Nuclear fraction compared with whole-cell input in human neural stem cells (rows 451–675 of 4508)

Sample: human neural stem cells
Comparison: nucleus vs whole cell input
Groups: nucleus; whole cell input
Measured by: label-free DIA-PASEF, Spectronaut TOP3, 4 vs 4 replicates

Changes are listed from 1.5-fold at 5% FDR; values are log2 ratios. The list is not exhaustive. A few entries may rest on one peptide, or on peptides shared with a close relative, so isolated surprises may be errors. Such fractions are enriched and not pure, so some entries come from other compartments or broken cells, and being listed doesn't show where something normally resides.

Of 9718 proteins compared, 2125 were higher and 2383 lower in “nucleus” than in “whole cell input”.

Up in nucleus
Sororin (CDCA5) [Q96FF9]: +2.4, 4/4 agree; Protein PAXX (PAXX) [Q9BUH6]: +2.3, 4/4 agree; Interferon regulatory factor 2 (IRF2) [P14316]: +2.3, 4/4 agree; Transcriptional repressor p66-beta (GATAD2B) [Q8WXI9]: +2.3, 4/4 agree; Polycomb group RING finger protein 6 (PCGF6) [Q9BYE7]: +2.3, 4/4 agree; Polypyrimidine tract-binding protein 2 (PTBP2) [Q9UKA9]: +2.3, 4/4 agree; INO80 complex subunit E (INO80E) [Q8NBZ0]: +2.3, 4/4 agree; TP53-binding protein 1 (TP53BP1) [Q12888]: +2.3, 4/4 agree; Dachshund homolog 2 (DACH2) [Q96NX9]: +2.3, 4/4 agree; Kinesin-like protein KIF24 (KIF24) [Q5T7B8]: +2.3, 4/4 agree; Zinc finger protein ubi-d4 (DPF2) [Q92785]: +2.3, 4/4 agree; Bridge-like lipid transfer protein family member 3A (BLTP3A) [Q6BDS2]: +2.3, 4/4 agree; Sex comb on midleg-like protein 2 (SCML2) [Q9UQR0]: +2.3, 4/4 agree; Chromobox protein homolog 1 (CBX1) [P83916]: +2.3, 4/4 agree; Lysine-specific demethylase 5B (KDM5B) [Q9UGL1]: +2.3, 4/4 agree; Centromere protein C (CENPC) [Q03188]: +2.3, 4/4 agree; Basement membrane-specific heparan sulfate proteoglycan core protein (HSPG2) [P98160]: +2.3, 4/4 agree; Zinc finger protein 687 (ZNF687) [Q8N1G0]: +2.3, 4/4 agree; Protein Jade-3 (JADE3) [Q92613]: +2.3, 4/4 agree; Metastasis-associated protein MTA1 (MTA1) [Q13330]: +2.3, 4/4 agree; 40S small subunit processome assembly factor 1 (FSAF1) [Q8NDD1]: +2.3, 4/4 agree; Zinc finger and BTB domain-containing protein 14 (ZBTB14) [O43829]: +2.3, 4/4 agree; Nucleolar protein 11 (NOL11) [Q9H8H0]: +2.3, 4/4 agree.
ATP-dependent RNA helicase DHX8 (DHX8) [Q14562]: +2.3, 4/4 agree; F-box only protein 38 (FBXO38) [Q6PIJ6]: +2.3, 4/4 agree; Chromatin assembly factor 1 subunit B (CHAF1B) [Q13112]: +2.3, 4/4 agree; Ribosome biogenesis protein BOP1 (BOP1) [Q14137]: +2.3, 4/4 agree; Myc-associated zinc finger protein (MAZ) [P56270]: +2.3, 4/4 agree; BCL-6 corepressor-like protein 1 (BCORL1) [Q5H9F3]: +2.3, 4/4 agree; Jerky protein homolog-like (JRKL) [Q9Y4A0]: +2.3, 4/4 agree; PWWP domain-containing protein 2A (PWWP2A) [Q96N64]: +2.3, 4/4 agree; U3 small nucleolar ribonucleoprotein protein IMP3 (IMP3) [Q9NV31]: +2.3, 4/4 agree; Mitotic deacetylase-associated SANT domain protein (MIDEAS) [Q6PJG2]: +2.3, 4/4 agree; Poly [ADP-ribose] polymerase 1 (PARP1) [P09874]: +2.2, 4/4 agree; RING1 and YY1-binding protein (RYBP) [Q8N488]: +2.2, 4/4 agree; Transcription factor Sp4 (SP4) [Q02446]: +2.2, 4/4 agree; Smad nuclear-interacting protein 1 (SNIP1) [Q8TAD8]: +2.2, 4/4 agree; HEAT repeat-containing protein 1 (HEATR1) [Q9H583]: +2.2, 4/4 agree; MSL complex subunit 3 (MSL3) [Q8N5Y2]: +2.2, 4/4 agree; MORC family CW-type zinc finger protein 4 (MORC4) [Q8TE76]: +2.2, 4/4 agree; Centromere protein L (CENPL) [Q8N0S6]: +2.2, 4/4 agree; E3 ubiquitin-protein ligase UHRF1 (UHRF1) [Q96T88]: +2.2, 4/4 agree; Zinc finger X-chromosomal protein (ZFX) [P17010]: +2.2, 4/4 agree; Centrosomal protein of 68 kDa (CEP68) [Q76N32]: +2.2, 4/4 agree; E3 ubiquitin-protein ligase RAD18 (RAD18) [Q9NS91]: +2.2, 4/4 agree; DNA (cytosine-5)-methyltransferase 1 (DNMT1) [P26358]: +2.2, 4/4 agree.
SWI/SNF complex subunit SMARCC1 (SMARCC1) [Q92922]: +2.2, 4/4 agree; Nuclear ubiquitous casein and cyclin-dependent kinase substrate 1 (NUCKS1) [Q9H1E3]: +2.2, 4/4 agree; SWI/SNF-related matrix-associated actin-dependent regulator of chromatin subfamily B member 1 (SMARCB1) [Q12824]: +2.2, 4/4 agree; Histone-lysine N-methyltransferase EHMT2 (EHMT2) [Q96KQ7]: +2.2, 4/4 agree; Cyclin-L1 (CCNL1) [Q9UK58]: +2.2, 4/4 agree; U3 small nucleolar RNA-associated protein 18 homolog (UTP18) [Q9Y5J1]: +2.2, 4/4 agree; Transcriptional regulator Kaiso (ZBTB33) [Q86T24]: +2.2, 4/4 agree; Forkhead box protein P1 (FOXP1) [Q9H334]: +2.2, 4/4 agree; Serine/arginine-rich splicing factor 12 (SRSF12) [Q8WXF0]: +2.2, 4/4 agree; Plexin-C1 (PLXNC1) [O60486]: +2.2, 4/4 agree; ATPase family AAA domain-containing protein 5 (ATAD5) [Q96QE3]: +2.2, 4/4 agree; Biglycan (BGN) [P21810]: +2.2, 2/2 agree; Spindlin-1 (SPIN1) [Q9Y657]: +2.2, 4/4 agree; Fibrillin-1 (FBN1) [P35555]: +2.2, 4/4 agree; S1 RNA-binding domain-containing protein 1 (SRBD1) [Q8N5C6]: +2.2, 4/4 agree; BRD4-interacting chromatin-remodeling complex-associated protein (BICRA) [Q9NZM4]: +2.2, 4/4 agree; ATPase family AAA domain-containing protein 2 (ATAD2) [Q6PL18]: +2.2, 4/4 agree; Serine/arginine-rich splicing factor 7 (SRSF7) [Q16629]: +2.2, 4/4 agree; B-cell CLL/lymphoma 7 protein family member C (BCL7C) [Q8WUZ0]: +2.2, 4/4 agree; SWI/SNF-related matrix-associated actin-dependent regulator of chromatin subfamily E member 1 (SMARCE1) [Q969G3]: +2.2, 4/4 agree; Activity-dependent neuroprotector homeobox protein 2 (ADNP2) [Q6IQ32]: +2.2, 4/4 agree; Sister chromatid cohesion protein PDS5 homolog B (PDS5B) [Q9NTI5]: +2.2, 4/4 agree; EF-hand domain-containing protein D1 (EFHD1) [Q9BUP0]: +2.2, 4/4 agree.
Early estrogen-induced gene 1 protein (EEIG1) [Q5T9C2]: +2.2, 3/3 agree; Zinc finger protein with KRAB and SCAN domains 1 (ZKSCAN1) [P17029]: +2.1, 4/4 agree; U3 small nucleolar RNA-associated protein 6 homolog (UTP6) [Q9NYH9]: +2.1, 4/4 agree; Vascular endothelial zinc finger 1 (VEZF1) [Q14119]: +2.1, 4/4 agree; Activity-dependent neuroprotector homeobox protein (ADNP) [Q9H2P0]: +2.1, 4/4 agree; Death effector domain-containing protein (DEDD) [O75618]: +2.1, 4/4 agree; Calcineurin-binding protein cabin-1 (CABIN1) [Q9Y6J0]: +2.1, 4/4 agree; INO80 complex subunit B (INO80B) [Q9C086]: +2.1, 4/4 agree; Zinc finger homeobox protein 3 (ZFHX3) [Q15911]: +2.1, 4/4 agree; Heterogeneous nuclear ribonucleoprotein H3 (HNRNPH3) [P31942]: +2.1, 4/4 agree; Protein mago nashi homolog 2 (MAGOHB) [Q96A72]: +2.1, 4/4 agree; E3 ubiquitin-protein ligase RING1 (RING1) [Q06587]: +2.1, 4/4 agree; THO complex subunit 1 (THOC1) [Q96FV9]: +2.1, 4/4 agree; INO80 complex subunit D (INO80D) [Q53TQ3]: +2.1, 4/4 agree; Transcriptional adapter 3 (TADA3) [O75528]: +2.1, 4/4 agree; Zinc finger protein 653 (ZNF653) [Q96CK0]: +2.1, 4/4 agree; BRCA1-associated RING domain protein 1 (BARD1) [Q99728]: +2.1, 4/4 agree; Ubinuclein-1 (UBN1) [Q9NPG3]: +2.1, 4/4 agree; KH domain-containing, RNA-binding, signal transduction-associated protein 1 (KHDRBS1) [Q07666]: +2.1, 4/4 agree; Transcription factor 20 (TCF20) [Q9UGU0]: +2.1, 4/4 agree; Zinc finger protein 518B (ZNF518B) [Q9C0D4]: +2.1, 4/4 agree; Max-binding protein MNT (MNT) [Q99583]: +2.1, 4/4 agree; U1 small nuclear ribonucleoprotein 70 kDa (SNRNP70) [P08621]: +2.1, 4/4 agree.
Double-strand-break repair protein rad21 homolog (RAD21) [O60216]: +2.1, 4/4 agree; Structural maintenance of chromosomes protein 6 (SMC6) [Q96SB8]: +2.1, 4/4 agree; E1A-binding protein p400 (EP400) [Q96L91]: +2.1, 4/4 agree; Serine/arginine-rich splicing factor 9 (SRSF9) [Q13242]: +2.1, 4/4 agree; Homeodomain-interacting protein kinase 1 (HIPK1) [Q86Z02]: +2.1, 3/3 agree; N-acetyltransferase ESCO1 (ESCO1) [Q5FWF5]: +2.1, 4/4 agree; Protein MAK16 homolog (MAK16) [Q9BXY0]: +2.1, 4/4 agree; U3 small nucleolar ribonucleoprotein protein MPP10 (MPHOSPH10) [O00566]: +2.1, 4/4 agree; Kinesin-like protein KIF22 (KIF22) [Q14807]: +2.1, 4/4 agree; Centromere protein I (CENPI) [Q92674]: +2.1, 4/4 agree; Prolargin (PRELP) [P51888]: +2.1, 2/2 agree; Telomeric repeat-binding factor 2 (TERF2) [Q15554]: +2.1, 4/4 agree; MSL complex subunit 3B (MSL3B) [P0C860]: +2.1, 4/4 agree; RNA-binding protein 45 (RBM45) [Q8IUH3]: +2.1, 4/4 agree; Zinc finger and BTB domain-containing protein 39 (ZBTB39) [O15060]: +2.1, 4/4 agree; PHD finger protein 12 (PHF12) [Q96QT6]: +2.1, 4/4 agree; H/ACA ribonucleoprotein complex subunit DKC1 (DKC1) [O60832]: +2.1, 4/4 agree; E3 ubiquitin-protein ligase RING2 (RNF2) [Q99496]: +2.1, 4/4 agree; Upstream stimulatory factor 2 (USF2) [Q15853]: +2.1, 4/4 agree; Alpha-globin transcription factor CP2 (TFCP2) [Q12800]: +2.1, 4/4 agree.

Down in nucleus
Cytosolic Fe-S cluster assembly factor NUBP2 (NUBP2) [Q9Y5Y2]: -1.9, 4/4 agree; Glycerophosphocholine phosphodiesterase GPCPD1 (GPCPD1) [Q9NPB8]: -1.9, 4/4 agree; 26S proteasome non-ATPase regulatory subunit 2 (PSMD2) [Q13200]: -1.9, 4/4 agree; ADP-ribosylation factor-like protein 2-binding protein (ARL2BP) [Q9Y2Y0]: -1.9, 4/4 agree; Isovaleryl-CoA dehydrogenase, mitochondrial (IVD) [P26440]: -1.9, 4/4 agree; ATP synthase mitochondrial F1 complex assembly factor 2 (ATPAF2) [Q8N5M1]: -1.9, 4/4 agree; Tumor protein D54 (TPD52L2) [O43399]: -1.9, 4/4 agree; Probable bifunctional dTTP/UTP pyrophosphatase/methyltransferase protein (ASMTL) [O95671]: -1.9, 4/4 agree; 26S proteasome non-ATPase regulatory subunit 5 (PSMD5) [Q16401]: -1.9, 4/4 agree; Acylamino-acid-releasing enzyme (APEH) [P13798]: -1.9, 4/4 agree; Pseudouridine-5'-phosphatase (PUDP) [Q08623]: -1.9, 4/4 agree; Methionine adenosyltransferase 2 subunit beta (MAT2B) [Q9NZL9]: -1.9, 4/4 agree; Guanine nucleotide-binding protein-like 1 (GNL1) [P36915]: -1.9, 4/4 agree; Pyruvate kinase PKM (PKM) [P14618]: -1.9, 4/4 agree; Pygopus homolog 2 (PYGO2) [Q9BRQ0]: -1.9, 4/4 agree; Phosphoglucomutase-1 (PGM1) [P36871]: -1.9, 4/4 agree; 26S proteasome regulatory subunit 6B (PSMC4) [P43686]: -1.9, 4/4 agree; Proteasome subunit alpha type-3 (PSMA3) [P25788]: -1.9, 4/4 agree; Phosphoenolpyruvate carboxykinase [GTP], mitochondrial (PCK2) [Q16822]: -1.9, 4/4 agree; BRISC complex subunit Abraxas 2 (ABRAXAS2) [Q15018]: -1.9, 4/4 agree; Trifunctional purine biosynthetic protein adenosine-3 (GART) [P22102]: -1.9, 4/4 agree.
Xaa-Pro dipeptidase (PEPD) [P12955]: -1.9, 4/4 agree; Aldehyde dehydrogenase X, mitochondrial (ALDH1B1) [P30837]: -1.9, 4/4 agree; Nuclear migration protein nudC (NUDC) [Q9Y266]: -1.9, 4/4 agree; Phosphoribosyl pyrophosphate synthase-associated protein 2 (PRPSAP2) [O60256]: -1.9, 4/4 agree; Ribonucleoside-diphosphate reductase large subunit (RRM1) [P23921]: -1.9, 4/4 agree; Transducin-like enhancer protein 1 (TLE1) [Q04724]: -1.9, 4/4 agree; 1,4-alpha-glucan-branching enzyme (GBE1) [Q04446]: -1.9, 4/4 agree; TBC1 domain family member 5 (TBC1D5) [Q92609]: -1.9, 4/4 agree; Profilin-1 (PFN1) [P07737]: -1.9, 4/4 agree; Oxaloacetate tautomerase FAHD2B, mitochondrial (FAHD2B) [Q6P2I3]: -1.9, 4/4 agree; Vacuolar protein sorting-associated protein 26C (VPS26C) [O14972]: -1.9, 4/4 agree; Small COPII coat GTPase SAR1A (SAR1A) [Q9NR31]: -1.9, 4/4 agree; MYG1 exonuclease (MYG1) [Q9HB07]: -1.9, 4/4 agree; Chronophin (PDXP) [Q96GD0]: -1.9, 4/4 agree; Cytoplasmic dynein 1 light intermediate chain 2 (DYNC1LI2) [O43237]: -1.9, 4/4 agree; Gephyrin (GPHN) [Q9NQX3]: -1.9, 4/4 agree; Complement C3 (C3) [P01024]: -1.9, 2/2 agree; E3 ubiquitin-protein ligase HUWE1 (HUWE1) [Q7Z6Z7]: -1.9, 4/4 agree; Mannose-1-phosphate guanylyltransferase regulatory subunit alpha (GMPPA) [Q96IJ6]: -1.9, 4/4 agree; Thymidylate kinase (DTYMK) [P23919]: -1.9, 4/4 agree; Arsenite methyltransferase (AS3MT) [Q9HBK9]: -1.9, 4/4 agree.
Sorting nexin-4 (SNX4) [O95219]: -1.9, 4/4 agree; Tubulin-specific chaperone A (TBCA) [O75347]: -1.9, 4/4 agree; Coiled-coil domain-containing protein 186 (CCDC186) [Q7Z3E2]: -1.9, 2/2 agree; Leukotriene A-4 hydrolase (LTA4H) [P09960]: -1.9, 4/4 agree; Elongation factor G, mitochondrial (GFM1) [Q96RP9]: -1.9, 4/4 agree; NudC domain-containing protein 1 (NUDCD1) [Q96RS6]: -1.9, 4/4 agree; Aldehyde dehydrogenase, mitochondrial (ALDH2) [P05091]: -1.9, 4/4 agree; Ubiquitin carboxyl-terminal hydrolase 5 (USP5) [P45974]: -1.9, 4/4 agree; Importin-11 (IPO11) [Q9UI26]: -1.9, 4/4 agree; ATP-dependent 6-phosphofructokinase, muscle type (PFKM) [P08237]: -1.9, 4/4 agree; Bisphosphoglycerate mutase (BPGM) [P07738]: -1.9, 4/4 agree; Glycine amidinotransferase, mitochondrial (GATM) [P50440]: -1.8, 4/4 agree; Nucleoside diphosphate kinase A (NME1) [P15531]: -1.8, 4/4 agree; 26S proteasome regulatory subunit 4 (PSMC1) [P62191]: -1.8, 4/4 agree; Deaminated glutathione amidase (NIT1) [Q86X76]: -1.8, 4/4 agree; B-cell CLL/lymphoma 9-like protein (BCL9L) [Q86UU0]: -1.8, 3/3 agree; AN1-type zinc finger protein 1 (ZFAND1) [Q8TCF1]: -1.8, 4/4 agree; Putative heat shock protein HSP 90-beta 2 (HSP90AB2P) [Q58FF8]: -1.8, 4/4 agree; Ubiquitin-conjugating enzyme E2 C (UBE2C) [O00762]: -1.8, 4/4 agree; Cysteine and histidine-rich domain-containing protein 1 (CHORDC1) [Q9UHD1]: -1.8, 4/4 agree; Eukaryotic translation initiation factor 3 subunit I (EIF3I) [Q13347]: -1.8, 4/4 agree.
Atrophin-1 (ATN1) [P54259]: -1.8, 4/4 agree; ATP-dependent 6-phosphofructokinase, liver type (PFKL) [P17858]: -1.8, 4/4 agree; Glutamine synthetase (GLUL) [P15104]: -1.8, 4/4 agree; Golgi-specific brefeldin A-resistance guanine nucleotide exchange factor 1 (GBF1) [Q92538]: -1.8, 4/4 agree; Tubulin-folding cofactor B (TBCB) [Q99426]: -1.8, 4/4 agree; Adenylosuccinate synthetase isozyme 2 (ADSS2) [P30520]: -1.8, 4/4 agree; Sterol carrier protein 2 (SCP2) [P22307]: -1.8, 4/4 agree; Exportin-7 (XPO7) [Q9UIA9]: -1.8, 4/4 agree; Neutral alpha-glucosidase AB (GANAB) [Q14697]: -1.8, 4/4 agree; Rab GTPase-activating protein 1 (RABGAP1) [Q9Y3P9]: -1.8, 4/4 agree; Thioredoxin reductase 1, cytoplasmic (TXNRD1) [Q16881]: -1.8, 4/4 agree; Enolase-phosphatase E1 (ENOPH1) [Q9UHY7]: -1.8, 4/4 agree; Ubiquitin-like-conjugating enzyme ATG3 (ATG3) [Q9NT62]: -1.8, 4/4 agree; NSFL1 cofactor p47 (NSFL1C) [Q9UNZ2]: -1.8, 4/4 agree; Proteasome subunit alpha type-7 (PSMA7) [O14818]: -1.8, 4/4 agree; Golgin subfamily A member 4 (GOLGA4) [Q13439]: -1.8, 4/4 agree; Ubiquitin/ISG15-conjugating enzyme E2 L6 (UBE2L6) [O14933]: -1.8, 4/4 agree; COMM domain-containing protein 3 (COMMD3) [Q9UBI1]: -1.8, 4/4 agree; Deoxycytidine kinase (DCK) [P27707]: -1.8, 4/4 agree; Phosphomevalonate kinase (PMVK) [Q15126]: -1.8, 4/4 agree; Arf-GAP with coiled-coil, ANK repeat and PH domain-containing protein 2 (ACAP2) [Q15057]: -1.8, 4/4 agree.
Tubulin-specific chaperone D (TBCD) [Q9BTW9]: -1.8, 4/4 agree; Damage-control phosphatase ARMT1 (ARMT1) [Q9H993]: -1.8, 4/4 agree; Protein C10 (C12orf57) [Q99622]: -1.8, 4/4 agree; Haloacid dehalogenase-like hydrolase domain-containing 5 (HDHD5) [Q9BXW7]: -1.8, 4/4 agree; S-methyl-5'-thioadenosine phosphorylase (MTAP) [Q13126]: -1.8, 4/4 agree; Conserved oligomeric Golgi complex subunit 7 (COG7) [P83436]: -1.8, 4/4 agree; Deubiquitinating protein VCPIP1 (VCPIP1) [Q96JH7]: -1.8, 4/4 agree; Phosphatase and actin regulator 4 (PHACTR4) [Q8IZ21]: -1.8, 4/4 agree; Methanethiol oxidase (SELENBP1) [Q13228]: -1.8, 4/4 agree; Succinate-semialdehyde dehydrogenase, mitochondrial (ALDH5A1) [P51649]: -1.8, 4/4 agree; Brefeldin A-inhibited guanine nucleotide-exchange protein 2 (ARFGEF2) [Q9Y6D5]: -1.8, 4/4 agree; Xaa-Pro aminopeptidase 1 (XPNPEP1) [Q9NQW7]: -1.8, 4/4 agree; Signal transducer and activator of transcription 1-alpha/beta (STAT1) [P42224]: -1.8, 4/4 agree; Rab3 GTPase-activating protein catalytic subunit (RAB3GAP1) [Q15042]: -1.8, 4/4 agree; NPC intracellular cholesterol transporter 2 (NPC2) [P61916]: -1.8, 4/4 agree; Kinesin-like protein KIF11 (KIF11) [P52732]: -1.8, 4/4 agree; Elongation factor-like GTPase 1 (EFL1) [Q7Z2Z2]: -1.8, 4/4 agree; Proteasome activator complex subunit 4 (PSME4) [Q14997]: -1.8, 4/4 agree; Fructose-bisphosphate aldolase A (ALDOA) [P04075]: -1.8, 4/4 agree; GDP-L-fucose synthase (GFUS) [Q13630]: -1.8, 4/4 agree; Platelet-activating factor acetylhydrolase IB subunit alpha1 (PAFAH1B3) [Q15102]: -1.8, 4/4 agree.
Ubiquitin-conjugating enzyme E2 Z (UBE2Z) [Q9H832]: -1.8, 4/4 agree; Transcription factor E2F7 (E2F7) [Q96AV8]: -1.8, 4/4 agree; Fatty acid-binding protein, brain (FABP7) [O15540]: -1.8, 4/4 agree; Sedoheptulokinase (SHPK) [Q9UHJ6]: -1.8, 4/4 agree; Phosphoserine aminotransferase (PSAT1) [Q9Y617]: -1.8, 4/4 agree; DNA fragmentation factor subunit alpha (DFFA) [O00273]: -1.8, 4/4 agree; Complex III assembly factor LYRM7 (LYRM7) [Q5U5X0]: -1.8, 4/4 agree; Porphobilinogen deaminase (HMBS) [P08397]: -1.8, 4/4 agree.